# Homo sapiens CENPN – Centromere protein N

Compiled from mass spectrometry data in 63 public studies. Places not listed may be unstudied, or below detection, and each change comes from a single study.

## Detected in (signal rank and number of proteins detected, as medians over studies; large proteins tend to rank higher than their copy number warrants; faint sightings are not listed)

- germinal vesicle oocytes	#1400 of 6000 (1 study)
- 2-cell embryo	#2100 of 6100 (1 study)
- Huh7 cells	#3900 of 11000 (1 study)
- CD4+ T cells	#3800 of 7700 (1 study)
- MIA PaCa-2 cells	#3700 of 7000 (1 study)
- U2OS cells	#3900 of 8000 (3 studies, 3800 to 6000)
- KM12 cells	#3700 of 6700 (1 study)
- MDA-MB-231 cells	#3900 of 7500 (2 studies, 3800 to 3900)
- A375 cells	#3800 of 6200 (1 study)
- PANC-1 cells	#4600 of 8600 (1 study)
- T-ALL cells	#4300 of 7500 (1 study)
- MCF7 cells	#4100 of 6600 (1 study)
- KBM-7 cells	#4400 of 7500 (1 study)
- fibroblasts (Homo sapiens with Murine respirovirus)	#4400 of 7300 (1 study)
- LS180 cells	#5400 of 11000 (1 study)
- HMy2.C1R cells	#4600 of 7700 (1 study)
- NALM-6 cells	#4800 of 8100 (1 study)
- LP-1 cells	#4800 of 8100 (1 study)
- fibroblasts	#4600 of 7500 (2 studies, 4400 to 4900)
- cancer cell lines	#4400 of 6600 (1 study)
- colon cancer cells	#4200 of 6100 (1 study)
- Flp-In T-REx 293 cells	#5000 of 8300 (1 study)
- SW480 cells	#5100 of 8800 (2 studies, 4600 to 5700)
- 1321N1 cells	#5700 of 11000 (1 study)
- HMC3 cells	#4900 of 8100 (2 studies, 4900 to 5000)
- OPM-2 cells	#5000 of 8100 (1 study)
- K562 cells	#5000 of 7900 (2 studies, 4700 to 5300)
- HCT116 cells	#5300 of 8700 (2 studies, 4600 to 6000)
- Ramos cells	#4600 of 6600 (1 study)
- HEK293T cells	#5100 of 8100 (5 studies, 3800 to 6900)
- NCI-H660 cells	#5600 of 9500 (1 study)
- SK-MEL-28 cells	#6000 of 11000 (1 study)
- KYSE-270 cells	#5400 of 8300 (1 study)
- embryonic stem cells	#5100 of 7200 (1 study)
- glioma stem cells	#5600 of 8500 (2 studies, 4300 to 6800)
- MDA-MB-468 cells	#6500 of 11000 (1 study)
- HT-1080 cells	#5900 of 8900 (1 study)
- HEK293 cells	#6100 of 8900 (3 studies, 4100 to 6100)
- Merkel cell carcinoma xenograft tumor (Homo sapiens with Mus musculus)	#6800 of 11000 (1 study)
- iPSC-derived cardiomyocytes	#7100 of 11000 (1 study)

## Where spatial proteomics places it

- nucleus, including nucleolus	HCC827 cells, MCF7 cells, NCI-H322 cells, U251 cells
- nucleus	NCI-H1975 cells, NCI-H2009 cells, NCI-H727 cells, HEK293 cells

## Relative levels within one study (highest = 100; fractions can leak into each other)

- fractions of neural stem cells: nucleus 100, whole 24, cytosol 21

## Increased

- EBV infection (4 days) vs uninfected [primary B cells isolated from human peripheral blood and cultured]: 4.9× (n=3)
- EBV infection (7 days) vs uninfected [primary B cells isolated from human peripheral blood and cultured]: 5.1× (n=3)
- EBV infection (14 days) vs uninfected [primary B cells isolated from human peripheral blood and cultured]: 5.1× (n=3)
- EBV infection (28 days) vs uninfected [primary B cells isolated from human peripheral blood and cultured]: 6.3× (n=3)
- narciclasine (24 h) vs DMSO [human HMC3 microglial cells]: 1.7× (n=3)
- Torin2 (24 h) vs DMSO [human HMC3 microglial cells]: 2× (n=3)
- day 3 of neuronal differentiation vs undifferentiated iPSCs [human KOLF2.1J iPSCs differentiated into neurons in culture]: 2.2× (n=5)
- activation for 6 h vs unstimulated [human Jurkat T cells]: 3.4× (n=3)
- activation for 18 h vs unstimulated [human Jurkat T cells]: 2.8× (n=3)
- squamous cell carcinoma vs adenocarcinoma [early-stage non-small cell lung cancer tumours]: 1.3× (n=32)
- large cell carcinoma vs adenocarcinoma [early-stage non-small cell lung cancer tumours]: 1.4× (n=22)
- large cell neuroendocrine carcinoma vs adenocarcinoma [early-stage non-small cell lung cancer tumours]: 1.9× (n=10)
- long-term estrogen-deprived (LTED) vs parental, both serum-starved and unstimulated [human MCF7 breast cancer cells]: 2.8× (n=3)
- H2O2 (60 min) vs untreated [chromatin fraction of human U2OS cells]: 1.6× (n=4)
- DON plus prostratin vs untreated [human U937 promonocytic cells]: 1.3× (n=3)

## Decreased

- riboflavin-deficient vs 1 µM riboflavin medium, 144 h [human A375 melanoma cells]: 1.8× (n=5)
- 5 µM FRB44 vs untreated [patient-derived GNS166 glioma stem cells cultured as adherent neural stem cell cultures]: 2.8× (n=4)
- 5 µM FRB56 vs untreated [patient-derived GNS166 glioma stem cells cultured as adherent neural stem cell cultures]: 2.8× (n=4)
- gefitinib-resistant HCC827/GR vs parental HCC827 [human HCC827 lung adenocarcinoma cells]: quantified only in HCC827 parental (n=3)
- acetaminophen vs DMSO vehicle [human HepG2 hepatoma cells]: 1.6× (n=3)
- diclofenac vs DMSO vehicle [human HepG2 hepatoma cells]: 1.8× (n=3)
- DMAG-17 (3 days) vs untreated [proliferative early-passage human IMR90 lung fibroblasts]: 1.7× (n=3)
- serum starvation (0.01% FBS, 1 day) vs complete medium [proliferative early-passage human IMR90 lung fibroblasts]: quantified only in untreated (n=3)
- day 7 of neuronal induction vs undifferentiated iPSCs [human iPSC-derived cells carrying doxycycline-inducible NGN2, cultured feeder-free]: quantified only in iPSC (n=3)
- differentiation day 4 (96 h) vs proliferating myoblasts (day -1) [immortalized human KM155C25 skeletal muscle satellite cells]: 1.5× (n=3)
- palbociclib (7 days) vs DMSO, in serum-containing medium [human MDA-MB-231 breast cancer cells]: 1.9× (n=2)
- palbociclib (7 days) vs DMSO, serum-free medium for the last 24 h [human MDA-MB-231 breast cancer cells]: 1.5× (n=3)
- RMC-7977 (168 h) vs DMSO [human PANC-1 pancreatic cancer cells]: 1.8× (n=3)
- JNJ-64619178 plus indisulam (96 h) vs DMSO [human PSN1 pancreatic cancer cells]: 1.7× (n=8)
- day 3 vs day 0 of neuronal induction, 2D culture [human ReNcell neural stem cells differentiated into neurons]: 1.8× (n=2)
- day 8 vs day 0 of neuronal induction, 2D culture [human ReNcell neural stem cells differentiated into neurons]: 3.5× (n=2)
- day 18 vs day 0 of neuronal induction, 2D culture [human ReNcell neural stem cells differentiated into neurons]: 2.2× (n=2)
- day 3 vs day 0 of neuronal induction, 3D culture [human ReNcell neural stem cells differentiated into neurons]: 1.9× (n=2)
- day 18 vs day 0 of neuronal induction, 3D culture [human ReNcell neural stem cells differentiated into neurons]: 2.1× (n=2)
- differentiation for 10 days vs undifferentiated, wild type [human SH-SY5Y neuroblastoma cells]: quantified only in WT undifferentiated (n=3)
- temozolomide for 6 days vs untreated [human U251 glioblastoma cells under continuous temozolomide treatment]: 2.2× (n=5)
- temozolomide for 10 days vs untreated [human U251 glioblastoma cells under continuous temozolomide treatment]: 2.7× (n=5)

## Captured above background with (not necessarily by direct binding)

- PLK1-3HA pull-down vs control pull-down [anti-HA pull-downs from human cultured cells arrested in mitosis with nocodazole and treated with BI-2536]: 22× (n=6)

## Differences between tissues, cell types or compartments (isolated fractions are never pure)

- nucleus vs whole cell input [human neural stem cells]: 3.5× higher (n=4)
- nucleus vs cytosol [human neural stem cells]: 4.8× higher (n=4)

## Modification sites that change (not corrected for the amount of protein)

- S282 phosphorylation (Q96H22): activation for 6 h vs unstimulated [human Jurkat T cells]: 1.9× lower (n=3)